Oryza sativa non-reducing end alpha-L-arabinofuranosidase (LOC_Os12g03470)

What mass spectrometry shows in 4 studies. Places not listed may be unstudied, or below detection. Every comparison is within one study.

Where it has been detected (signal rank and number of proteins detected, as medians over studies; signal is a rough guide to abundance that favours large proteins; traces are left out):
* anther [rank 630 of 1700 (1 study)]
* leaf [rank 1100 of 4500 (2 studies, 600 to 1600)]
* shoot [rank 1900 of 4300 (1 study)]
* shoot (Oryza sativa with Rhizoctonia solani) [rank 2000 of 4300 (1 study)]